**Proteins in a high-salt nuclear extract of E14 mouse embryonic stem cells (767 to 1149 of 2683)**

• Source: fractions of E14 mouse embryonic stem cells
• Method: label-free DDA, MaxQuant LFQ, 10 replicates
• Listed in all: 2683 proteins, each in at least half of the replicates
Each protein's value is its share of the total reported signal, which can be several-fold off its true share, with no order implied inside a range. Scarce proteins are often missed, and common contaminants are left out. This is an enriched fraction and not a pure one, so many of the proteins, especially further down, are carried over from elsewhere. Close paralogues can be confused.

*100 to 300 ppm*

| gene | protein name | annotated in |
| --- | --- | --- |
| Acadm | Medium-chain specific acyl-CoA dehydrogenase, mitochondrial | mitochondrion |
| Acot9/Acot10 | Acyl-coenzyme A thioesterase 9, mitochondrial | mitochondrion |
| Actr1b | Beta-centractin | cytoplasm and cytoskeleton |
| Adnp | Activity-dependent neuroprotector homeobox protein | nucleus and chromosome |
| Afg2a | ATPase family gene 2 protein homolog A | cytoplasm and mitochondrion |
| Aimp1 | Aminoacyl tRNA synthase complex-interacting multifunctional protein 1 | nucleus and cytoplasm |
| Ak2 | Adenylate kinase 2, mitochondrial | mitochondrion |
| Akap12 | A-kinase anchor protein 12 | cytoplasm and cytoskeleton |
| Akr1b1 | Aldo-keto reductase family 1 member B1 | cytoplasm |
| Anapc1 | Anaphase-promoting complex subunit 1 |  |
| Anapc2 | Anaphase-promoting complex subunit 2 |  |
| Anapc4 | Anaphase-promoting complex subunit 4 | nucleus |
| Anapc5 | Anaphase-promoting complex subunit 5 | nucleus and cytoplasm |
| Anp32a | Acidic leucine-rich nuclear phosphoprotein 32 family member A | nucleus and cytoplasm |
| Ap1b1 | AP-1 complex subunit beta-1 | cytoplasmic vesicle and clathrin-coated vesicle membrane |
| Arf1/Arf3/Arf2 | ADP-ribosylation factor 1 | Golgi and synapse |
| Arf5 | ADP-ribosylation factor 5 | Golgi and cytoplasm |
| Arpc3 | Actin-related protein 2/3 complex subunit 3 | cytoplasm and cytoskeleton |
| Arpc5 | Actin-related protein 2/3 complex subunit 5 | cytoplasm and cytoskeleton |
| Asns | Asparagine synthetase [glutamine-hydrolyzing] |  |
| Atad5 | ATPase family AAA domain-containing protein 5 | nucleus |
| Atic | Bifunctional purine biosynthesis protein ATIC | cytoplasm and cytosol |
| Atp5pd | ATP synthase peripheral stalk subunit d, mitochondrial | mitochondrion |
| Atp5po | ATP synthase peripheral stalk subunit OSCP, mitochondrial | mitochondrion |
| Bacc1 | BPTF-associated chromatin complex component 1 | nucleus |
| Baz1a | Bromodomain adjacent to zinc finger domain protein 1A | nucleus |
| Baz1b | Tyrosine-protein kinase BAZ1B | nucleus |
| Brd8 | Bromodomain-containing protein 8 | nucleus |
| C1qbp | Complement component 1 Q subcomponent-binding protein, mitochondrial | mitochondrion and nucleus |
| Cad | Multifunctional protein CAD | cytoplasm and nucleus |
| Capza2 | F-actin-capping protein subunit alpha-2 |  |
| Cbx1 | Chromobox protein homolog 1 | nucleus |
| Cbx5 | Chromobox protein homolog 5 | nucleus and chromosome |
| Ccar2 | Cell cycle and apoptosis regulator protein 2 | nucleus and cytoplasm |
| Cd2bp2 | CD2 antigen cytoplasmic tail-binding protein 2 | cytoplasm and nucleus |
| Cdc16 | Cell division cycle protein 16 homolog |  |
| Cdh1 | Cadherin-1 | cell junction and adherens junction |
| Cdk12 | Cyclin-dependent kinase 12 | nucleus |
| Cdk2 | Cyclin-dependent kinase 2 | cytoplasm and cytoskeleton |
| Cdv3 | Protein CDV3 | cytoplasm |
| Cecr2 | Chromatin remodeling regulator CECR2 | nucleus |
| Cggbp1 | CGG triplet repeat-binding protein 1 | nucleus |
| Chaf1a | Chromatin assembly factor 1 subunit A | nucleus |
| Chaf1b | Chromatin assembly factor 1 subunit B | nucleus and cytoplasm |
| Chd1l | Chromodomain-helicase-DNA-binding protein 1-like | nucleus and chromosome |
| Clpx | ATP-dependent clpX-like chaperone, mitochondrial | mitochondrion |
| Clta | Clathrin light chain A | cytoplasmic vesicle membrane and membrane |
| Cnot1 | CCR4-NOT transcription complex subunit 1 | cytoplasm and p-body |
| Coil | Coilin | nucleus and cajal body |
| Col18a1 | Collagen alpha-1(XVIII) chain | secreted and extracellular space |
| Cope | Coatomer subunit epsilon | cytoplasm and Golgi |
| Cops4 | COP9 signalosome complex subunit 4 | cytoplasm and nucleus |
| Crnkl1 | Crooked neck-like protein 1 | nucleus |
| Csnk2a2 | Casein kinase II subunit alpha' | nucleus and cytoplasm |
| Cstf2t | Cleavage stimulation factor subunit 2 tau variant | nucleus |
| Ctcf | Transcriptional repressor CTCF | nucleus and nucleoplasm |
| Ctnnb1 | Catenin beta-1 | cytoplasm and nucleus |
| Cul1 | Cullin-1 |  |
| Cwc15 | Spliceosome-associated protein CWC15 homolog | nucleus |
| Cwc22 | Pre-mRNA-splicing factor CWC22 homolog | nucleus |
| Cwc27 | Spliceosome-associated protein CWC27 homolog | nucleus |
| Dbn1 | Drebrin | cytoplasm and cell projection |
| Dctn1 | Dynactin subunit 1 | cytoplasm and cytoskeleton |
| Dctn2 | Dynactin subunit 2 | cytoplasm and cytoskeleton |
| Ddx19a | ATP-dependent RNA helicase DDX19A | cytoplasm and nucleus |
| Ddx49 | Probable ATP-dependent RNA helicase DDX49 | nucleus and nucleolus |
| Ddx52 | Probable ATP-dependent RNA helicase DDX52 | nucleus and nucleolus |
| Dhx33 | ATP-dependent RNA helicase DHX33 | nucleus and nucleolus |
| Dhx36 | ATP-dependent DNA/RNA helicase DHX36 | nucleus and cytoplasm |
| Dido1 | Death-inducer obliterator 1 | cytoplasm and nucleus |
| Dlgap5 | Disks large-associated protein 5 | nucleus and cytoplasm |
| Dlst | Dihydrolipoyllysine-residue succinyltransferase component of 2-oxoglutarate dehydrogenase complex, mitochondrial | mitochondrion and nucleus |
| Dmap1 | DNA methyltransferase 1-associated protein 1 | nucleus and cytoplasm |
| Dnaja2 | DnaJ homolog subfamily A member 2 | membrane |
| Dnajb11 | DnaJ homolog subfamily B member 11 | endoplasmic reticulum |
| Dnajc7 | DnaJ homolog subfamily C member 7 | cytoplasm and nucleus |
| Dnm2 | Dynamin-2 | cytoplasm and cytoskeleton |
| Dnmt3l | DNA (cytosine-5)-methyltransferase 3-like | nucleus |
| Dnttip2 | Deoxynucleotidyltransferase terminal-interacting protein 2 | nucleus and nucleolus |
| Dock6 | Dedicator of cytokinesis protein 6 | cytoplasm and perinuclear region |
| Dst | Dystonin | cytoplasm and cytoskeleton |
| Dstn | Destrin |  |
| Dync1i2 | Cytoplasmic dynein 1 intermediate chain 2 | cytoplasm and cytoskeleton |
| Dync1li1 | Cytoplasmic dynein 1 light intermediate chain 1 | cytoplasm and chromosome |
| Dynll1 | Dynein light chain 1, cytoplasmic | cytoplasm and cytoskeleton |
| Edf1 | Endothelial differentiation-related factor 1 | cytoplasm and nucleus |
| Eif2b2 | Translation initiation factor eIF2B subunit beta | cytoplasm and cytosol |
| Eif2b4 | Translation initiation factor eIF2B subunit delta | cytoplasm and cytosol |
| Eif2b5 | Translation initiation factor eIF2B subunit epsilon | cytoplasm and cytosol |
| Eif2d | Eukaryotic translation initiation factor 2D | cytoplasm |
| Eif3g | Eukaryotic translation initiation factor 3 subunit G | cytoplasm and nucleus |
| Eif3h | Eukaryotic translation initiation factor 3 subunit H | cytoplasm |
| Eif3j2/Eif3j1 | Eukaryotic translation initiation factor 3 subunit J-B | cytoplasm |
| Eif3k | Eukaryotic translation initiation factor 3 subunit K | nucleus and cytoplasm |
| Eif3m | Eukaryotic translation initiation factor 3 subunit M | cytoplasm |
| Eif4e | Eukaryotic translation initiation factor 4E | cytoplasm and p-body |
| Eif4g2 | Eukaryotic translation initiation factor 4 gamma 2 |  |
| Elac2 | Zinc phosphodiesterase ELAC protein 2 | mitochondrion and nucleus |
| Elob | Elongin-B | nucleus |
| Eloc | Elongin-C | nucleus |
| Elp1 | Elongator complex protein 1 | cytoplasm and nucleus |
| Ep300 | Histone acetyltransferase p300 | cytoplasm and nucleus |
| Ep400 | E1A-binding protein p400 | nucleus |
| Epb41l2 | Band 4.1-like protein 2 | cytoplasm and cytoskeleton |
| Eps15l1 | Epidermal growth factor receptor substrate 15-like 1 | cell membrane and nucleus |
| Espl1 | Separin | cytoplasm and nucleus |
| Etfa | Electron transfer flavoprotein subunit alpha, mitochondrial | mitochondrion |
| Etfb | Electron transfer flavoprotein subunit beta | mitochondrion |
| Exosc2 | Exosome complex component RRP4 | cytoplasm and nucleus |
| Exosc7 | Exosome complex exonuclease RRP42 | nucleus and nucleolus |
| Fam169a | Soluble lamin-associated protein of 75 kDa | nucleus |
| Fam98b | Protein FAM98B | nucleus and cytoplasm |
| Fanci | Fanconi anemia group I protein homolog | nucleus and cytoplasm |
| Fasn | Fatty acid synthase | cytoplasm and melanosome |
| Fau | Small ribosomal subunit protein eS30 |  |
| Fh | Fumarate hydratase, mitochondrial | mitochondrion and cytoplasm |
| Frg1 | Protein FRG1 | nucleus and cajal body |
| Gabpa | GA-binding protein alpha chain | nucleus |
| Ganab | Neutral alpha-glucosidase AB | endoplasmic reticulum and Golgi |
| Gnai2 | Guanine nucleotide-binding protein G(i) subunit alpha-2 | cytoplasm and cytoskeleton |
| Gnb1 | Guanine nucleotide-binding protein G(I)/G(S)/G(T) subunit beta-1 |  |
| Gnb2 | Guanine nucleotide-binding protein G(I)/G(S)/G(T) subunit beta-2 | cytoplasm and perinuclear region |
| Gnl3 | Guanine nucleotide-binding protein-like 3 | nucleus and nucleolus |
| Gpx4 | Phospholipid hydroperoxide glutathione peroxidase GPX4 | mitochondrion and cytoplasm |
| Grb2 | Growth factor receptor-bound protein 2 | nucleus and cytoplasm |
| Grwd1 | Glutamate-rich WD repeat-containing protein 1 | nucleus and nucleolus |
| Gtf2e1 | General transcription factor IIE subunit 1 | nucleus |
| Gtf2e2 | General transcription factor IIE subunit 2 | nucleus |
| Gtf2f2 | General transcription factor IIF subunit 2 | nucleus |
| Gtse1 | G2 and S phase-expressed protein 1 | cytoplasm and cytoskeleton |
| Hadh | Hydroxyacyl-coenzyme A dehydrogenase, mitochondrial | mitochondrion and nucleus |
| Hadha | Trifunctional enzyme subunit alpha, mitochondrial | mitochondrion |
| Hdac6 | Protein deacetylase HDAC6 | cytoplasm and cytoskeleton |
| Hexb | Beta-hexosaminidase subunit beta | lysosome and cytoplasmic vesicle |
| Hint1 | Adenosine 5'-monophosphoramidase HINT1 | cytoplasm and nucleus |
| Hirip3 | HIRA-interacting protein 3 | nucleus |
| Hmgn5 | High mobility group nucleosome-binding domain-containing protein 5 | nucleus |
| Hmmr | Hyaluronan mediated motility receptor | cell surface and cytoplasm |
| Hnrnph2 | Heterogeneous nuclear ribonucleoprotein H2 | nucleus and nucleoplasm |
| Hnrnpul1 | Heterogeneous nuclear ribonucleoprotein U-like protein 1 | nucleus |
| Hsd17b10 | 3-hydroxyacyl-CoA dehydrogenase type-2 | mitochondrion |
| Hspb1 | Heat shock protein beta-1 | cytoplasm and nucleus |
| Hspg2 | Basement membrane-specific heparan sulfate proteoglycan core protein | secreted and extracellular space |
| Hsph1 | Heat shock protein 105 kDa | cytoplasm and nucleus |
| Hyou1 | Hypoxia up-regulated protein 1 | endoplasmic reticulum |
| Idh2 | Isocitrate dehydrogenase [NADP], mitochondrial | mitochondrion |
| Idh3g | Isocitrate dehydrogenase [NAD] subunit gamma 1, mitochondrial | mitochondrion |
| Ilkap | Integrin-linked kinase-associated serine/threonine phosphatase 2C | cytoplasm |
| Ints1 | Integrator complex subunit 1 | nucleus |
| Ints4 | Integrator complex subunit 4 | nucleus and cytoplasm |
| Ints7 | Integrator complex subunit 7 | nucleus and chromosome |
| Iws1 | Protein IWS1 homolog | nucleus |
| Jup | Junction plakoglobin | cell junction and adherens junction |
| Kat7 | Histone acetyltransferase KAT7 | nucleus and chromosome |
| Kdm3a | Lysine-specific demethylase 3A | cytoplasm and nucleus |
| Kdm4c | Lysine-specific demethylase 4C | nucleus |
| Kdm5b | Lysine-specific demethylase 5B | nucleus |
| Kif20a | Kinesin-like protein KIF20A | Golgi and cytoplasm |
| Kif22 | Kinesin-like protein KIF22 | nucleus and cytoplasm |
| Kpna4 | Importin subunit alpha-3 | cytoplasm and nucleus |
| Lamb1 | Laminin subunit beta-1 | secreted and extracellular space |
| Lamc1 | Laminin subunit gamma-1 | secreted and extracellular space |
| Larp4 | La-related protein 4 | cytoplasm and stress granule |
| Leo1 | RNA polymerase-associated protein LEO1 | nucleus |
| Llgl2 | LLGL scribble cell polarity complex component 2 | cytoplasm |
| Lmna | Prelamin-A/C | nucleus and nucleoplasm |
| Lrpap1 | Alpha-2-macroglobulin receptor-associated protein | rough endoplasmic reticulum lumen and endoplasmic reticulum |
| Lrrc47 | Leucine-rich repeat-containing protein 47 |  |
| Lsg1 | Large subunit GTPase 1 homolog | cytoplasm and endoplasmic reticulum |
| Lsm2 | U6 snRNA-associated Sm-like protein LSm2 | nucleus |
| Lsm3 | U6 snRNA-associated Sm-like protein LSm3 | nucleus |
| Lsm4 | U6 snRNA-associated Sm-like protein LSm4 | nucleus |
| Lsm6 | U6 snRNA-associated Sm-like protein LSm6 | cytoplasm and nucleus |
| Lsm8 | U6 snRNA-associated Sm-like protein LSm8 | nucleus |
| Luc7l2 | Putative RNA-binding protein Luc7-like 2 | nucleus and nucleoplasm |
| Map1s | Microtubule-associated protein 1S | nucleus and cytoplasm |
| Marcksl1 | MARCKS-related protein | cytoplasm and cytoskeleton |
| Mat2a | S-adenosylmethionine synthase isoform type-2 |  |
| Maz | Myc-associated zinc finger protein | nucleus |
| Mcts1 | Malignant T-cell-amplified sequence 1 | cytoplasm |
| Med27 | Mediator of RNA polymerase II transcription subunit 27 | nucleus |
| Mfap1b/Mfap1a | Microfibrillar-associated protein 1B | nucleus |
| Mga | MAX gene-associated protein | nucleus |
| Morf4l2 | Mortality factor 4-like protein 2 | nucleus |
| Msn | Moesin | cell membrane and cytoplasm |
| Mta3 | Metastasis-associated protein MTA3 | nucleus and cytoplasm |
| Mthfd2 | Bifunctional methylenetetrahydrofolate dehydrogenase/cyclohydrolase, mitochondrial | mitochondrion |
| Myl6 | Myosin light polypeptide 6 |  |
| Myo18a | Unconventional myosin-XVIIIa | Golgi and cytoplasm |
| Naa50 | N-alpha-acetyltransferase 50 | cytoplasm and nucleus |
| Nat10 | RNA cytidine acetyltransferase | nucleus and nucleolus |
| Ncaph | Condensin complex subunit 2 | nucleus and cytoplasm |
| Ncbp3 | Nuclear cap-binding protein subunit 3 | nucleus and cytoplasm |
| Nckap1 | Nck-associated protein 1 | cell membrane and cell projection |
| Ncoa5 | Nuclear receptor coactivator 5 | nucleus |
| Nedd4 | E3 ubiquitin-protein ligase NEDD4 | cytoplasm and nucleus |
| Nfrkb | Nuclear factor related to kappa-B-binding protein | nucleus |
| Nherf1 | Na(+)/H(+) exchange regulatory cofactor NHE-RF1 | cytoplasm and apical cell membrane |
| Nid2 | Nidogen-2 | secreted and extracellular space |
| Nme2 | Nucleoside diphosphate kinase B | cytoplasm and cell projection |
| Nol8 | Nucleolar protein 8 | nucleus and nucleolus |
| Nol9 | Polynucleotide 5'-hydroxyl-kinase NOL9 | nucleus and nucleolus |
| Nop10 | H/ACA ribonucleoprotein complex subunit 3 | nucleus and nucleolus |
| Nosip | Nitric oxide synthase-interacting protein | cytoplasm and nucleus |
| Npepps | Puromycin-sensitive aminopeptidase | cytoplasm and cytosol |
| Nploc4 | Nuclear protein localization protein 4 homolog | cytoplasm and cytosol |
| Nsfl1c | NSFL1 cofactor p47 | nucleus and Golgi |
| Nucks1 | Nuclear ubiquitous casein and cyclin-dependent kinase substrate 1 | nucleus and chromosome |
| Nudc | Nuclear migration protein nudC | cytoplasm and cytoskeleton |
| Nudt16l1 | Tudor-interacting repair regulator protein | nucleus |
| Nufip2 | FMR1-interacting protein NUFIP2 | nucleus and cytoplasm |
| Nup37 | Nucleoporin Nup37 | chromosome and centromere |
| Nup43 | Nucleoporin Nup43 | chromosome and centromere |
| Nup50 | Nuclear pore complex protein Nup50 | nucleus and nuclear pore complex |
| Nup54 | Nuclear pore complex protein Nup54 | nucleus and nuclear pore complex |
| Nup62 | Nuclear pore glycoprotein p62 | nucleus and nuclear pore complex |
| Nup88 | Nuclear pore complex protein Nup88 | nucleus and nuclear pore complex |
| Nutf2 | Nuclear transport factor 2 | cytoplasm and cytosol |
| Ola1 | Obg-like ATPase 1 | cytoplasm and nucleus |
| Orc5 | Origin recognition complex subunit 5 | nucleus and chromosome |
| Pafah1b1 | Platelet-activating factor acetylhydrolase IB subunit beta | cytoplasm and cytoskeleton |
| Park7 | Parkinson disease protein 7 homolog | cell membrane and cytoplasm |
| Pcid2 | PCI domain-containing protein 2 | cytoplasm and nucleus |
| Pcnp | PEST proteolytic signal-containing nuclear protein | nucleus |
| Pdap1 | 28 kDa heat- and acid-stable phosphoprotein |  |
| Pebp1 | Phosphatidylethanolamine-binding protein 1 | cytoplasm |
| Pes1 | Pescadillo homolog | nucleus and nucleolus |
| Pfas | Phosphoribosylformylglycinamidine synthase | cytoplasm |
| Pfkp | ATP-dependent 6-phosphofructokinase, platelet type | cytoplasm |
| Pgd | 6-phosphogluconate dehydrogenase, decarboxylating | cytoplasm |
| Phb1 | Prohibitin 1 | mitochondrion and nucleus |
| Phb2 | Prohibitin-2 | mitochondrion and cytoplasm |
| Phf6 | PHD finger protein 6 | nucleus and nucleolus |
| Pin4 | Peptidyl-prolyl cis-trans isomerase NIMA-interacting 4 | nucleus and nucleolus |
| Plaa | Phospholipase A-2-activating protein | nucleus and cytoplasm |
| Pml | Protein PML | nucleus and nucleoplasm |
| Pnkp | Bifunctional polynucleotide phosphatase/kinase | nucleus |
| Pogz | Pogo transposable element with ZNF domain | nucleus and chromosome |
| Polr1f | DNA-directed RNA polymerase I subunit RPA43 | nucleus and nucleolus |
| Polr1g | DNA-directed RNA polymerase I subunit RPA34 | nucleus and nucleolus |
| Pou2f1 | POU domain, class 2, transcription factor 1 | nucleus |
| Ppa1 | Inorganic pyrophosphatase | cytoplasm |
| Ppid | Peptidyl-prolyl cis-trans isomerase D | cytoplasm and nucleus |
| Ppig | Peptidyl-prolyl cis-trans isomerase G | nucleus |
| Ppih | Peptidyl-prolyl cis-trans isomerase H | nucleus and cytoplasm |
| Pqbp1 | Polyglutamine-binding protein 1 | nucleus and cytoplasmic granule |
| Prc1 | Protein regulator of cytokinesis 1 | nucleus and cytoplasm |
| Prdx4 | Peroxiredoxin-4 | cytoplasm and endoplasmic reticulum |
| Prdx6 | Peroxiredoxin-6 | cytoplasm and lysosome |
| Prpf38a | Pre-mRNA-splicing factor 38A | nucleus |
| Prps1 | Ribose-phosphate pyrophosphokinase 1 |  |
| Psat1 | Phosphoserine aminotransferase |  |
| Psma1 | Proteasome subunit alpha type-1 | cytoplasm and nucleus |
| Psma4 | Proteasome subunit alpha type-4 | cytoplasm and nucleus |
| Psma5 | Proteasome subunit alpha type-5 | cytoplasm and nucleus |
| Psma6 | Proteasome subunit alpha type-6 | cytoplasm and nucleus |
| Psmb5 | Proteasome subunit beta type-5 | cytoplasm and nucleus |
| Psmc5 | 26S proteasome regulatory subunit 8 | cytoplasm and nucleus |
| Psmd11 | 26S proteasome non-ATPase regulatory subunit 11 |  |
| Psmd13 | 26S proteasome non-ATPase regulatory subunit 13 |  |
| Psmd2 | 26S proteasome non-ATPase regulatory subunit 2 |  |
| Psmd3 | 26S proteasome non-ATPase regulatory subunit 3 |  |
| Psrc1 | Proline/serine-rich coiled-coil protein 1 | cytoplasm and cytoskeleton |
| Ptcd3 | Small ribosomal subunit protein mS39 | mitochondrion |
| Pwwp3a | PWWP domain-containing DNA repair factor 3A | nucleus |
| Rab7a | Ras-related protein Rab-7a | cytoplasmic vesicle and phagosome membrane |
| Rad21 | Double-strand-break repair protein rad21 homolog | nucleus and chromosome |
| Rad23b | UV excision repair protein RAD23 homolog B | nucleus and cytoplasm |
| Raver1 | Ribonucleoprotein PTB-binding 1 | nucleus and cytoplasm |
| Rbbp5 | Retinoblastoma-binding protein 5 | nucleus |
| Rbbp6 | E3 ubiquitin-protein ligase RBBP6 | nucleus and nucleolus |
| Rbm10 | RNA-binding protein 10 | nucleus |
| Rbpms | RNA-binding protein with multiple splicing | nucleus and cytoplasm |
| Rbpms2 | RNA-binding protein with multiple splicing 2 | cytoplasm and nucleus |
| Rdx | Radixin | cell membrane and cytoplasm |
| Rfc1 | Replication factor C subunit 1 | nucleus |
| Rfx1 | MHC class II regulatory factor RFX1 | nucleus |
| Rpa2 | Replication protein A 32 kDa subunit | nucleus and pml body |
| Rpa3 | Replication protein A 14 kDa subunit | nucleus |
| Rpl10 | Large ribosomal subunit protein uL16 | cytoplasm |
| Rpl13a | Large ribosomal subunit protein uL13 | cytoplasm |
| Rpl14 | Large ribosomal subunit protein eL14 | cytoplasm |
| Rpl15 | Large ribosomal subunit protein eL15 | cytoplasm |
| Rpl18a | Large ribosomal subunit protein eL20 | cytoplasm |
| Rpl24 | Large ribosomal subunit protein eL24 | cytoplasm |
| Rpl31 | Large ribosomal subunit protein eL31 | cytoplasm |
| Rpl34 | Large ribosomal subunit protein eL34 | cytoplasm and cytosol |
| Rpl35a | Large ribosomal subunit protein eL33 | cytoplasm |
| Rpl36a | Large ribosomal subunit protein eL42 | cytoplasm |
| Rpl8 | Large ribosomal subunit protein uL2 | cytoplasm |
| Rpn2 | Dolichyl-diphosphooligosaccharide--protein glycosyltransferase subunit 2 | endoplasmic reticulum |
| Rpp30 | Ribonuclease P protein subunit p30 | nucleus and nucleolus |
| Rprd1b | Regulation of nuclear pre-mRNA domain-containing protein 1B | nucleus |
| Rps21 | Small ribosomal subunit protein eS21 | cytoplasm and cytosol |
| Rps23 | Small ribosomal subunit protein uS12 | cytoplasm and cytosol |
| Rps26 | Small ribosomal subunit protein eS26 | cytoplasm and cytosol |
| Rps27 | Small ribosomal subunit protein eS27 | cytoplasm and nucleus |
| Rps28 | Small ribosomal subunit protein eS28 | cytoplasm and cytosol |
| Rtn4 | Reticulon-4 | endoplasmic reticulum and cell membrane |
| Safb2 | Scaffold attachment factor B2 | cytoplasm and nucleus |
| Sap130 | Histone deacetylase complex subunit SAP130 | nucleus |
| Sap30 | Histone deacetylase complex subunit SAP30 | nucleus |
| Scaf4 | SR-related and CTD-associated factor 4 | nucleus |
| Sdha | Succinate dehydrogenase [ubiquinone] flavoprotein subunit, mitochondrial | mitochondrion |
| Sec13 | Protein SEC13 homolog | cytoplasmic vesicle and copii-coated vesicle membrane |
| Seh1l | Nucleoporin SEH1 | chromosome and centromere |
| Senp3 | Sentrin-specific protease 3 | nucleus and nucleolus |
| Sf3b5 | Splicing factor 3B subunit 5 | nucleus |
| Sfn | 14-3-3 protein sigma | cytoplasm and nucleus |
| Shmt1 | Serine hydroxymethyltransferase, cytosolic | cytoplasm |
| Sinhcaf | SIN3-HDAC complex-associated factor | nucleus |
| Skic8 | Superkiller complex protein 8 | nucleus and cytoplasm |
| Slc25a3 | Solute carrier family 25 member 3 | mitochondrion |
| Slc2a3 | Solute carrier family 2, facilitated glucose transporter member 3 | cell membrane and perikaryon |
| Smad4 | Mothers against decapentaplegic homolog 4 | cytoplasm and nucleus |
| Smndc1 | Survival of motor neuron-related-splicing factor 30 | nucleus and cajal body |
| Son | Protein SON | nucleus |
| Srm | Spermidine synthase |  |
| Srp54 | Signal recognition particle subunit SRP54 | nucleus and cytoplasm |
| Srpk1 | SRSF protein kinase 1 | cytoplasm and nucleus |
| Srsf10 | Serine/arginine-rich splicing factor 10 | nucleus |
| St13 | Hsc70-interacting protein | cytoplasm |
| Stag2 | Cohesin subunit SA-2 | nucleus and chromosome |
| Strbp | Spermatid perinuclear RNA-binding protein | cytoplasm and cytoskeleton |
| Sugp1 | SURP and G-patch domain-containing protein 1 | nucleus |
| Taf5 | Transcription initiation factor TFIID subunit 5 | nucleus |
| Taf6 | Transcription initiation factor TFIID subunit 6 | nucleus |
| Tars1 | Threonine--tRNA ligase 1, cytoplasmic | cytoplasm |
| Tasor | Protein TASOR | nucleus and chromosome |
| Tbl1x | F-box-like/WD repeat-containing protein TBL1X | nucleus |
| Tbl3 | Transducin beta-like protein 3 | nucleus and nucleolus |
| Tcea3 | Transcription elongation factor A protein 3 | nucleus |
| Terf1 | Telomeric repeat-binding factor 1 | nucleus and chromosome |
| Tfam | Transcription factor A, mitochondrial | mitochondrion and nucleus |
| Tfip11 | Tuftelin-interacting protein 11 | cytoplasm and nucleus |
| Tfrc | Transferrin receptor protein 1 | cell membrane and melanosome |
| Thoc3 | THO complex subunit 3 | nucleus |
| Timm8a1 | Mitochondrial import inner membrane translocase subunit Tim8 A | mitochondrion |
| Tma16 | Translation machinery-associated protein 16 | nucleus |
| Tpm4 | Tropomyosin alpha-4 chain | cytoplasm and cytoskeleton |
| Trim71 | E3 ubiquitin-protein ligase TRIM71 | cytoplasm and p-body |
| Triobp | TRIO and F-actin-binding protein | nucleus and cytoplasm |
| Trir | Telomerase RNA component interacting RNase |  |
| Trmt1l | tRNA (guanine(27)-N(2))-dimethyltransferase | nucleus and nucleolus |
| Tsr1 | Pre-rRNA-processing protein TSR1 homolog | nucleus and nucleolus |
| Txlna | Alpha-taxilin |  |
| Txn | Thioredoxin | nucleus and cytoplasm |
| Uba2 | SUMO-activating enzyme subunit 2 | cytoplasm and nucleus |
| Ubap2 | Ubiquitin-associated protein 2 | nucleus and chromosome |
| Ubap2l | Ubiquitin-associated protein 2-like | nucleus and chromosome |
| Ube2l3 | Ubiquitin-conjugating enzyme E2 L3 | nucleus and cytoplasm |
| Ube2n | Ubiquitin-conjugating enzyme E2 N | nucleus and cytoplasm |
| Ubp1 | Upstream-binding protein 1 | nucleus |
| Uchl5 | Ubiquitin carboxyl-terminal hydrolase isozyme L5 | cytoplasm and nucleus |
| Ung | Uracil-DNA glycosylase | mitochondrion and nucleus |
| Upp1 | Uridine phosphorylase 1 |  |
| Uqcrc1 | Cytochrome b-c1 complex subunit 1, mitochondrial | mitochondrion |
| Uso1 | General vesicular transport factor p115 | cytoplasm and cytosol |
| Usp10 | Ubiquitin carboxyl-terminal hydrolase 10 | cytoplasm and nucleus |
| Usp36 | Ubiquitin carboxyl-terminal hydrolase 36 | nucleus and nucleolus |
| Utf1 | Undifferentiated embryonic cell transcription factor 1 | nucleus |
| Utp25 | U3 small nucleolar RNA-associated protein 25 homolog | nucleus and nucleolus |
| Vat1 | Synaptic vesicle membrane protein VAT-1 homolog | cytoplasm and mitochondrion |
| Vcl | Vinculin | cell membrane and cell junction |
| Vdac2 | Non-selective voltage-gated ion channel VDAC2 | mitochondrion and membrane |
| Wdhd1 | WD repeat and HMG-box DNA-binding protein 1 | nucleus and nucleoplasm |
| Wdr3 | WD repeat-containing protein 3 | nucleus and nucleolus |
| Wdr43 | WD repeat-containing protein 43 | nucleus and nucleolus |
| Wdr75 | WD repeat-containing protein 75 | nucleus and nucleolus |
| Wtap | Pre-mRNA-splicing regulator WTAP | nucleus and nucleoplasm |
| Xab2 | Pre-mRNA-splicing factor SYF1 | nucleus |
| Xrcc6 | X-ray repair cross-complementing protein 6 | nucleus and chromosome |
| Yap1 | Transcriptional coactivator YAP1 | cytoplasm and nucleus |
| Ythdf1 | YTH domain-containing family protein 1 | cytoplasm and p-body |
| Ywhab | 14-3-3 protein beta/alpha | cytoplasm and melanosome |
| Zc3h13 | Zinc finger CCCH domain-containing protein 13 | nucleus and nucleoplasm |
| Zc3h15 | Zinc finger CCCH domain-containing protein 15 | cytoplasm and nucleus |
| Zc3h18 | Zinc finger CCCH domain-containing protein 18 | nucleus |
| Zcchc8 | Zinc finger CCHC domain-containing protein 8 | nucleus and nucleoplasm |
| Zmym2 | Zinc finger MYM-type protein 2 | nucleus |
| Zmym4 | Zinc finger MYM-type protein 4 |  |
| Znf219 | Zinc finger protein 219 | nucleus |
| Znf706 | Zinc finger protein 706 | cytoplasm and nucleus |